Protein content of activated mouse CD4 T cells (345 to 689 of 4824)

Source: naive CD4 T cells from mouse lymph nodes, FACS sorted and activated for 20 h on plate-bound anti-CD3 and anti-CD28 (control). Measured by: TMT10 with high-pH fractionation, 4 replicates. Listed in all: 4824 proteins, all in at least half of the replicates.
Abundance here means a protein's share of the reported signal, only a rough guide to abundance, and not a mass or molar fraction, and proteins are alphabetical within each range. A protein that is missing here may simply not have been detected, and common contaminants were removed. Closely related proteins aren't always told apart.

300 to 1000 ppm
* Abce1 (ATP-binding cassette sub-family E member 1) [P61222]
* Acaa2 (3-ketoacyl-CoA thiolase, mitochondrial) [Q8BWT1]
* Acap1 (Arf-GAP with coiled-coil, ANK repeat and PH domain-containing protein 1) [Q8K2H4]
* Add1 (Alpha-adducin) [Q9QYC0]
* Adsl (Adenylosuccinate lyase) [P54822]
* Ago2 (Protein argonaute-2) [Q8CJG0]
* Ahctf1 (Protein ELYS) [Q8CJF7]
* Ahsa1 (Activator of 90 kDa heat shock protein ATPase homolog 1) [Q8BK64]
* Aldh9a1 (4-trimethylaminobutyraldehyde dehydrogenase) [Q9JLJ2]
* Alyref (THO complex subunit 4) [O08583]
* Ankrd17 (Ankyrin repeat domain-containing protein 17) [Q99NH0]
* Anp32a (Acidic leucine-rich nuclear phosphoprotein 32 family member A) [O35381]
* Ap2a1 (AP-2 complex subunit alpha-1) [P17426]
* Ap2b1 (AP-2 complex subunit beta) [Q9DBG3]
* Apeh (Acylamino-acid-releasing enzyme) [Q8R146]
* Apex1 (DNA repair nuclease/redox regulator APEX1) [P28352]
* Arcn1 (Coatomer subunit delta) [Q5XJY5]
* Arfgap2 (ADP-ribosylation factor GTPase-activating protein 2) [Q99K28]
* Arhgap1 (Rho GTPase-activating protein 1) [Q5FWK3]
* Arhgdia (Rho GDP-dissociation inhibitor 1) [Q99PT1]
* Arhgef6 (Rho guanine nucleotide exchange factor 6) [Q8K4I3]
* Ass1 (Argininosuccinate synthase) [P16460]
* Atad2 (ATPase family AAA domain-containing protein 2) [Q8CDM1]
* Atp6v1b2 (V-type proton ATPase subunit B, brain isoform) [P62814]
* B4galnt1 (Beta-1,4 N-acetylgalactosaminyltransferase 1) [Q09200]
* Bag6 (Large proline-rich protein BAG6) [Q9Z1R2]
* Bax (Apoptosis regulator BAX) [Q07813]
* Baz1a (Bromodomain adjacent to zinc finger domain protein 1A) [O88379]
* Bclaf1 (Bcl-2-associated transcription factor 1) [Q8K019]
* Bin2 (Bridging integrator 2) [D3Z6Q9]
* Birc6 (Dual E2 ubiquitin-conjugating enzyme/E3 ubiquitin-protein ligase BIRC6) [O88738]
* Bop1 (Ribosome biogenesis protein BOP1) [P97452]
* Bub3 (Mitotic checkpoint protein BUB3) [Q9WVA3]
* Bysl (Bystin) [O54825]
* Calr (Calreticulin) [P14211]
* Capza1 (F-actin-capping protein subunit alpha-1) [P47753]
* Carmil2 (Capping protein, Arp2/3 and myosin-I linker protein 2) [Q3V3V9]
* Casp8 (Caspase-8) [O89110]
* Cat (Catalase) [P24270]
* Cbfb (Core-binding factor subunit beta) [Q08024]
* Cc2d1b (Coiled-coil and C2 domain-containing protein 1B) [Q8BRN9]
* Cct5 (T-complex protein 1 subunit epsilon) [P80316]
* Cct6a (T-complex protein 1 subunit zeta) [P80317]
* Cd6 (T-cell differentiation antigen CD6) [Q61003]
* Cdc37 (Hsp90 co-chaperone Cdc37) [Q61081]
* Cdc5l (Cell division cycle 5-like protein) [Q6A068]
* Cdc73 (Parafibromin) [Q8JZM7]
* Celf1 (CUGBP Elav-like family member 1) [P28659]
* Chd8 (Chromodomain-helicase-DNA-binding protein 8) [Q09XV5]
* Ckap5 (Cytoskeleton-associated protein 5) [A2AGT5]
* Clasp1 (CLIP-associating protein 1) [Q80TV8]
* Cndp2 (Cytosolic non-specific dipeptidase) [Q9D1A2]
* Coro1b (Coronin-1B) [Q9WUM3]
* Coro7 (Coronin-7) [Q9D2V7]
* Cpsf2 (Cleavage and polyadenylation specificity factor subunit 2) [O35218]
* Cpsf6 (Cleavage and polyadenylation specificity factor subunit 6) [Q6NVF9]
* Cs (Citrate synthase, mitochondrial) [Q9CZU6]
* Cse1l (Exportin-2) [Q9ERK4]
* Csk (Tyrosine-protein kinase CSK) [P41241]
* Csnk2a1 (Casein kinase II subunit alpha) [Q60737]
* Cwc22 (Pre-mRNA-splicing factor CWC22 homolog) [Q8C5N3]
* Dbnl (Drebrin-like protein) [Q62418]
* Dcaf1 (DDB1- and CUL4-associated factor 1) [Q80TR8]
* Ddx1 (ATP-dependent RNA helicase DDX1) [Q91VR5]
* Ddx19a (ATP-dependent RNA helicase DDX19A) [Q61655]
* Ddx24 (ATP-dependent RNA helicase DDX24) [Q9ESV0]
* Ddx39b (Spliceosome RNA helicase Ddx39b) [Q9Z1N5]
* Ddx42 (ATP-dependent RNA helicase DDX42) [Q810A7]
* Ddx47 (Probable ATP-dependent RNA helicase DDX47) [Q9CWX9]
* Ddx54 (ATP-dependent RNA helicase DDX54) [Q8K4L0]
* Ddx6 (Probable ATP-dependent RNA helicase DDX6) [P54823]
* Dek (Protein DEK) [Q7TNV0]
* Dgka (Diacylglycerol kinase alpha) [O88673]
* Dhx30 (ATP-dependent RNA helicase DHX30) [Q99PU8]
* Dip2b (Disco-interacting protein 2 homolog B) [Q3UH60]
* Dkc1 (H/ACA ribonucleoprotein complex subunit DKC1) [Q9ESX5]
* Dnaja1 (DnaJ homolog subfamily A member 1) [P63037]
* Dnajc2 (DnaJ homolog subfamily C member 2) [P54103]
* Dnajc7 (DnaJ homolog subfamily C member 7) [Q9QYI3]
* Dnm2 (Dynamin-2) [P39054]
* Dock10 (Dedicator of cytokinesis protein 10) [Q8BZN6]
* Dock11 (Dedicator of cytokinesis protein 11) [A2AF47]
* Edc4 (Enhancer of mRNA-decapping protein 4) [Q3UJB9]
* Eef1d (Elongation factor 1-delta) [P57776]
* Eif2s2 (Eukaryotic translation initiation factor 2 subunit 2) [Q99L45]
* Eif3d (Eukaryotic translation initiation factor 3 subunit D) [O70194]
* Eif3f (Eukaryotic translation initiation factor 3 subunit F) [Q9DCH4]
* Eif3i (Eukaryotic translation initiation factor 3 subunit I) [Q9QZD9]
* Eif3l (Eukaryotic translation initiation factor 3 subunit L) [Q8QZY1]
* Eif4g2 (Eukaryotic translation initiation factor 4 gamma 2) [Q62448]
* Eif4g3 (Eukaryotic translation initiation factor 4 gamma 3) [Q80XI3]
* Eif4h (Eukaryotic translation initiation factor 4H) [Q9WUK2]
* Eif5b (Eukaryotic translation initiation factor 5B) [Q05D44]
* Elmo1 (Engulfment and cell motility protein 1) [Q8BPU7]
* Elp1 (Elongator complex protein 1) [Q7TT37]
* Eml4 (Echinoderm microtubule-associated protein-like 4) [Q3UMY5]
* Epb41l2 (Band 4.1-like protein 2) [O70318]
* Ephx1 (Epoxide hydrolase 1) [Q9D379]
* Erap1 (Endoplasmic reticulum aminopeptidase 1) [Q9EQH2]
* Etfb (Electron transfer flavoprotein subunit beta) [Q9DCW4]
* Ezr (Ezrin) [P26040]
* Faf2 (FAS-associated factor 2) [Q3TDN2]
* Farsb (Phenylalanine--tRNA ligase beta subunit) [Q9WUA2]
* Flii (Protein flightless-1 homolog) [Q9JJ28]
* Flnb (Filamin-B) [Q80X90]
* Fn1 (Fibronectin) [P11276]
* Ftsj3 (pre-rRNA 2'-O-ribose RNA methyltransferase FTSJ3) [Q9DBE9]
* Fubp1 (Far upstream element-binding protein 1) [Q91WJ8]
* Fus (RNA-binding protein FUS) [P56959]
* Fyn/Yes1 (Tyrosine-protein kinase Fyn) [P39688]
* G3bp1 (Ras GTPase-activating protein-binding protein 1) [P97855]
* G3bp2 (Ras GTPase-activating protein-binding protein 2) [P97379]
* Galk1 (Galactokinase) [Q9R0N0]
* Gars1 (Glycine--tRNA ligase) [Q9CZD3]
* Gdi1 (Rab GDP dissociation inhibitor alpha) [P50396]
* Gdi2 (Rab GDP dissociation inhibitor beta) [Q61598]
* Gemin5 (Gem-associated protein 5) [Q8BX17]
* Gfm1 (Elongation factor G, mitochondrial) [Q8K0D5]
* Glg1 (Golgi apparatus protein 1) [Q61543]
* Gmps (GMP synthase [glutamine-hydrolyzing]) [Q3THK7]
* Gnai2 (Guanine nucleotide-binding protein G(i) subunit alpha-2) [P08752]
* Gnl2 (Nucleolar GTP-binding protein 2) [Q99LH1]
* Gpi (Glucose-6-phosphate isomerase) [P06745]
* Gps1 (COP9 signalosome complex subunit 1) [Q99LD4]
* Grk2 (Beta-adrenergic receptor kinase 1) [Q99MK8]
* Gtf2f1 (General transcription factor IIF subunit 1) [Q3THK3]
* Gtf3c1 (General transcription factor 3C polypeptide 1) [Q8K284]
* Hadhb (Trifunctional enzyme subunit beta, mitochondrial) [Q99JY0]
* Hcfc1 (Host cell factor 1) [Q61191]
* Hdgfl2 (Hepatoma-derived growth factor-related protein 2) [Q3UMU9]
* Helz2 (3'-5' exoribonuclease HELZ2) [E9QAM5]
* Hk2 (Hexokinase-2) [O08528]
* Hnrnpa0 (Heterogeneous nuclear ribonucleoprotein A0) [Q9CX86]
* Hnrnpf (Heterogeneous nuclear ribonucleoprotein F) [Q9Z2X1]
* Hnrnph2 (Heterogeneous nuclear ribonucleoprotein H2) [P70333]
* Hnrnpul1 (Heterogeneous nuclear ribonucleoprotein U-like protein 1) [Q8VDM6]
* Hp1bp3 (Heterochromatin protein 1-binding protein 3) [Q3TEA8]
* Hsd17b4 (Peroxisomal multifunctional enzyme type 2) [P51660]
* Hspa4l (Heat shock 70 kDa protein 4L) [P48722]
* Hspbp1 (Hsp70-binding protein 1) [Q99P31]
* Htatsf1 (17S U2 SnRNP complex component HTATSF1) [Q8BGC0]
* Hyou1 (Hypoxia up-regulated protein 1) [Q9JKR6]
* Iap (IgE-binding protein) [P03975]
* Ide (Insulin-degrading enzyme) [Q9JHR7]
* Igf2r (Cation-independent mannose-6-phosphate receptor) [Q07113]
* Ikzf1 (DNA-binding protein Ikaros) [Q03267]
* Il16 (Pro-interleukin-16) [O54824]
* Ilf3 (Interleukin enhancer-binding factor 3) [Q9Z1X4]
* Ints1 (Integrator complex subunit 1) [Q6P4S8]
* Ipo4 (Importin-4) [Q8VI75]
* Irf4 (Interferon regulatory factor 4) [Q64287]
* Kars1 (Lysine--tRNA ligase) [Q99MN1]
* Kif2a (Kinesin-like protein KIF2A) [P28740]
* Kif5b (Kinesin-1 heavy chain) [Q61768]
* Lap3 (Cytosol aminopeptidase) [Q9CPY7]
* Larp1 (La-related protein 1) [Q6ZQ58]
* Las1l (Ribosomal biogenesis protein LAS1L) [A2BE28]
* Lbr (Delta(14)-sterol reductase LBR) [Q3U9G9]
* Lig1 (DNA ligase 1) [P37913]
* Lmna (Prelamin-A/C) [P48678]
* Lnpep (Leucyl-cystinyl aminopeptidase) [Q8C129]
* Lonp1 (Lon protease homolog, mitochondrial) [Q8CGK3]
* Lrba (Lipopolysaccharide-responsive and beige-like anchor protein) [Q9ESE1]
* Lrrc47 (Leucine-rich repeat-containing protein 47) [Q505F5]
* Lta4h (Leukotriene A-4 hydrolase) [P24527]
* Luc7l2 (Putative RNA-binding protein Luc7-like 2) [Q7TNC4]
* Mad1l1 (Mitotic spindle assembly checkpoint protein MAD1) [Q9WTX8]
* Madd (MAP kinase-activating death domain protein) [Q80U28]
* Mat2a (S-adenosylmethionine synthase isoform type-2) [Q3THS6]
* Mccc1 (Methylcrotonoyl-CoA carboxylase subunit alpha, mitochondrial) [Q99MR8]
* Mcmbp (Mini-chromosome maintenance complex-binding protein) [Q8R3C0]
* Me2 (NAD-dependent malic enzyme, mitochondrial) [Q99KE1]
* Mettl16 (RNA N(6)-adenosine-methyltransferase METTL16) [Q9CQG2]
* Mical1 ([F-actin]-monooxygenase MICAL1) [Q8VDP3]
* Mki67 (Proliferation marker protein Ki-67) [E9PVX6]
* Mogs (Mannosyl-oligosaccharide glucosidase) [Q80UM7]
* Mrto4 (mRNA turnover protein 4 homolog) [Q9D0I8]
* Msh2 (DNA mismatch repair protein Msh2) [P43247]
* Msh6 (DNA mismatch repair protein Msh6) [P54276]
* Mthfd1l (Monofunctional C1-tetrahydrofolate synthase, mitochondrial) [Q3V3R1]
* Mtor (Serine/threonine-protein kinase mTOR) [Q9JLN9]
* Mtrex (Exosome RNA helicase MTR4) [Q9CZU3]
* Naa25 (N-alpha-acetyltransferase 25, NatB auxiliary subunit) [Q8BWZ3]
* Napa (Alpha-soluble NSF attachment protein) [Q9DB05]
* Nat10 (RNA cytidine acetyltransferase) [Q8K224]
* Ncbp1 (Nuclear cap-binding protein subunit 1) [Q3UYV9]
* Ndufs2 (NADH dehydrogenase [ubiquinone] iron-sulfur protein 2, mitochondrial) [Q91WD5]
* Ndufv1 (NADH dehydrogenase [ubiquinone] flavoprotein 1, mitochondrial) [Q91YT0]
* Nfkb1 (Nuclear factor NF-kappa-B p105 subunit) [P25799]
* Nfx1 (Transcriptional repressor NF-X1) [B1AY10]
* Nipbl (Nipped-B-like protein) [Q6KCD5]
* Nol10 (Nucleolar protein 10) [Q5RJG1]
* Nol6 (Nucleolar protein 6) [Q8R5K4]
* Nomo1 (BOS complex subunit NOMO1) [Q6GQT9]
* Npepps (Puromycin-sensitive aminopeptidase) [Q11011]
* Nrdc (Nardilysin) [Q8BHG1]
* Nsf (Vesicle-fusing ATPase) [P46460]
* Nucb1 (Nucleobindin-1) [Q02819]
* Nudc (Nuclear migration protein nudC) [O35685]
* Nup107 (Nuclear pore complex protein Nup107) [Q8BH74]
* Nup133 (Nuclear pore complex protein Nup133) [Q8R0G9]
* Nup214 (Nuclear pore complex protein Nup214) [Q80U93]
* Nvl (Nuclear valosin-containing protein-like) [Q9DBY8]
* Nxf1 (Nuclear RNA export factor 1) [Q99JX7]
* Ogdh (2-oxoglutarate dehydrogenase complex component E1) [Q60597]
* Park7 (Parkinson disease protein 7 homolog) [Q99LX0]
* Pcca (Propionyl-CoA carboxylase alpha chain, mitochondrial) [Q91ZA3]
* Pdcd6ip (Programmed cell death 6-interacting protein) [Q9WU78]
* Pdlim1 (PDZ and LIM domain protein 1) [O70400]
* Pds5a (Sister chromatid cohesion protein PDS5 homolog A) [Q6A026]
* Pgd (6-phosphogluconate dehydrogenase, decarboxylating) [Q9DCD0]
* Pgm1 (Phosphoglucomutase-1) [Q9D0F9]
* Pi4ka (Phosphatidylinositol 4-kinase alpha) [E9Q3L2]
* Pml (Protein PML) [Q60953]
* Pmpca (Mitochondrial-processing peptidase subunit alpha) [Q9DC61]
* Pnp (Purine nucleoside phosphorylase) [P23492]
* Pole (DNA polymerase epsilon catalytic subunit A) [Q9WVF7]
* Polr1b (DNA-directed RNA polymerase I subunit RPA2) [P70700]
* Por (NADPH--cytochrome P450 reductase) [P37040]
* Ppp1r7 (Protein phosphatase 1 regulatory subunit 7) [Q3UM45]
* Prkar1a (cAMP-dependent protein kinase type I-alpha regulatory subunit) [Q9DBC7]
* Prkcsh (Glucosidase 2 subunit beta) [O08795]
* Prpf3 (U4/U6 small nuclear ribonucleoprotein Prp3) [Q922U1]
* Prrc2c (Protein PRRC2C) [Q3TLH4]
* Psmb1 (Proteasome subunit beta type-1) [O09061]
* Psmb8 (Proteasome subunit beta type-8) [P28063]
* Psmc4 (26S proteasome regulatory subunit 6B) [P54775]
* Psmd12 (26S proteasome non-ATPase regulatory subunit 12) [Q9D8W5]
* Psmd5 (26S proteasome non-ATPase regulatory subunit 5) [Q8BJY1]
* Psmd6 (26S proteasome non-ATPase regulatory subunit 6) [Q99JI4]
* Ptk2b (Protein-tyrosine kinase 2-beta) [Q9QVP9]
* Puf60 (Poly(U)-binding-splicing factor PUF60) [Q3UEB3]
* Pus1 (Pseudouridylate synthase 1 homolog) [Q9WU56]
* Rab11b/Rab11a (Ras-related protein Rab-11B) [P46638]
* Rab6a (Ras-related protein Rab-6A) [P35279]
* Rac2/Rac1/Rac3 (Ras-related C3 botulinum toxin substrate 2) [Q05144]
* Rad21 (Double-strand-break repair protein rad21 homolog) [Q61550]
* Raly (RNA-binding protein Raly) [Q64012]
* Rap1a (Ras-related protein Rap-1A) [P62835]
* Rbm10 (RNA-binding protein 10) [Q99KG3]
* Rbm22 (Pre-mRNA-splicing factor RBM22) [Q8BHS3]
* Rbm25 (RNA-binding protein 25) [B2RY56]
* Rbm39 (RNA-binding protein 39) [Q8VH51]
* Rbm5 (RNA-binding protein 5) [Q91YE7]
* Rcc2 (Protein RCC2) [Q8BK67]
* Rel (Proto-oncogene c-Rel) [P15307]
* Rela (Transcription factor p65) [Q04207]
* Rhoa/Rhoc/Rhob (Transforming protein RhoA) [Q9QUI0]
* Rnf20 (E3 ubiquitin-protein ligase BRE1A) [Q5DTM8]
* Rpl10/Rpl10l (Large ribosomal subunit protein uL16) [Q6ZWV3]
* Rpl12 (Large ribosomal subunit protein uL11) [P35979]
* Rpl14 (Large ribosomal subunit protein eL14) [Q9CR57]
* Rpl15 (Large ribosomal subunit protein eL15) [Q9CZM2]
* Rpl19 (Large ribosomal subunit protein eL19) [P84099]
* Rpl26 (Large ribosomal subunit protein uL24) [P61255]
* Rpl3 (Large ribosomal subunit protein uL3) [P27659]
* Rpl5 (Large ribosomal subunit protein uL18) [P47962]
* Rpl8 (Large ribosomal subunit protein uL2) [P62918]
* Rps10 (Small ribosomal subunit protein eS10) [P63325]
* Rps13 (Small ribosomal subunit protein uS15) [P62301]
* Rps25 (Small ribosomal subunit protein eS25) [P62852]
* Rps28 (Small ribosomal subunit protein eS28) [P62858]
* Rps5 (Small ribosomal subunit protein uS7) [P97461]
* Rps9 (Small ribosomal subunit protein uS4) [Q6ZWN5]
* Rrbp1 (Ribosome-binding protein 1) [Q99PL5]
* Rrm1 (Ribonucleoside-diphosphate reductase large subunit) [P07742]
* Rrp12 (RRP12-like protein) [Q6P5B0]
* Rrp1b (Ribosomal RNA processing protein 1 homolog B) [Q91YK2]
* Safb (Scaffold attachment factor B1) [D3YXK2]
* Satb1 (DNA-binding protein SATB1) [Q60611]
* Scrib (Protein scribble homolog) [Q80U72]
* Septin2 (Septin-2) [P42208]
* Setd3 (Actin-histidine N-methyltransferase) [Q91WC0]
* Setx (Probable helicase senataxin) [A2AKX3]
* Sf3a1 (Splicing factor 3A subunit 1) [Q8K4Z5]
* Sfxn1 (Sideroflexin-1) [Q99JR1]
* Sh3kbp1 (SH3 domain-containing kinase-binding protein 1) [Q8R550]
* Shmt1 (Serine hydroxymethyltransferase, cytosolic) [P50431]
* Slc25a3 (Solute carrier family 25 member 3) [Q8VEM8]
* Sltm (SAFB-like transcription modulator) [Q8CH25]
* Smarcc2 (SWI/SNF complex subunit SMARCC2) [Q6PDG5]
* Smarcd2 (SWI/SNF-related matrix-associated actin-dependent regulator of chromatin subfamily D member 2) [Q99JR8]
* Smc2 (Structural maintenance of chromosomes protein 2) [Q8CG48]
* Smc4 (Structural maintenance of chromosomes protein 4) [Q8CG47]
* Smu1 (WD40 repeat-containing protein SMU1) [Q3UKJ7]
* Snrnp70 (U1 small nuclear ribonucleoprotein 70 kDa) [Q62376]
* Snrpa (U1 small nuclear ribonucleoprotein A) [Q62189]
* Snrpa1 (U2 small nuclear ribonucleoprotein A') [P57784]
* Snrpd2 (Small nuclear ribonucleoprotein Sm D2) [P62317]
* Snrpd3 (Small nuclear ribonucleoprotein Sm D3) [P62320]
* Snw1 (SNW domain-containing protein 1) [Q9CSN1]
* Son (Protein SON) [Q9QX47]
* Sp100 (Nuclear autoantigen Sp-100) [O35892]
* Srm (Spermidine synthase) [Q64674]
* Srp68 (Signal recognition particle subunit SRP68) [Q8BMA6]
* Srsf6 (Serine/arginine-rich splicing factor 6) [Q3TWW8]
* Ssb (Lupus La protein homolog) [P32067]
* Ssrp1 (FACT complex subunit SSRP1) [Q08943]
* St13 (Hsc70-interacting protein) [Q99L47]
* Stag1 (Cohesin subunit SA-1) [Q9D3E6]
* Sting1 (Stimulator of interferon genes protein) [Q3TBT3]
* Strn (Striatin) [O55106]
* Stxbp3 (Syntaxin-binding protein 3) [Q60770]
* Suclg2 (Succinate--CoA ligase [GDP-forming] subunit beta, mitochondrial) [Q9Z2I8]
* Sun2 (SUN domain-containing protein 2) [Q8BJS4]
* Svil (Supervillin) [Q8K4L3]
* Tap2 (Antigen peptide transporter 2) [P36371]
* Tbcd (Tubulin-specific chaperone D) [Q8BYA0]
* Tbl3 (Transducin beta-like protein 3) [Q8C4J7]
* Tcea1 (Transcription elongation factor A protein 1) [P10711]
* Tfip11 (Tuftelin-interacting protein 11) [Q9ERA6]
* Tfrc (Transferrin receptor protein 1) [Q62351]
* Thoc2 (THO complex subunit 2) [B1AZI6]
* Thop1 (Thimet oligopeptidase) [Q8C1A5]
* Tnpo1 (Transportin-1) [Q8BFY9]
* Tomm34 (Mitochondrial import receptor subunit TOM34) [Q9CYG7]
* Tpp2 (Tripeptidyl-peptidase 2) [Q64514]
* Tra2b (Transformer-2 protein homolog beta) [P62996]
* Trmt1 (tRNA (guanine(26)-N(2))-dimethyltransferase) [Q3TX08]
* Ttc27 (Tetratricopeptide repeat protein 27) [Q8CD92]
* Tufm (Elongation factor Tu, mitochondrial) [Q8BFR5]
* Txlna (Alpha-taxilin) [Q6PAM1]
* Ubash3a (Ubiquitin-associated and SH3 domain-containing protein A) [Q3V3E1]
* Ube3a (Ubiquitin-protein ligase E3A) [O08759]
* Uggt1 (UDP-glucose:glycoprotein glucosyltransferase 1) [Q6P5E4]
* Umps (Uridine 5'-monophosphate synthase) [P13439]
* Usp14 (Ubiquitin carboxyl-terminal hydrolase 14) [Q9JMA1]
* Usp5 (Ubiquitin carboxyl-terminal hydrolase 5) [P56399]
* Utp25 (U3 small nucleolar RNA-associated protein 25 homolog) [Q8BTT6]
* Vdac1 (Non-selective voltage-gated ion channel VDAC1) [Q60932]
* Vps35 (Vacuolar protein sorting-associated protein 35) [Q9EQH3]
* Wdr1 (WD repeat-containing protein 1) [O88342]
* Wdr3 (WD repeat-containing protein 3) [Q8BHB4]
* Wdr43 (WD repeat-containing protein 43) [Q6ZQL4]
* Wipf1 (WAS/WASL-interacting protein family member 1) [Q8K1I7]
* Xpo1 (Exportin-1) [Q6P5F9]
* Xpo5 (Exportin-5) [Q924C1]
* Xpo7 (Exportin-7) [Q9EPK7]
* Xrcc5 (X-ray repair cross-complementing protein 5) [P27641]
* Xrn2 (5'-3' exoribonuclease 2) [Q9DBR1]
* Yars1 (Tyrosine--tRNA ligase, cytoplasmic) [Q91WQ3]
* Ywhaq (14-3-3 protein theta) [P68254]
* Zc3h12d (Probable ribonuclease ZC3H12D) [Q8BIY3]
* Zc3h15 (Zinc finger CCCH domain-containing protein 15) [Q3TIV5]
* Zpr1 (Zinc finger protein ZPR1) [Q62384]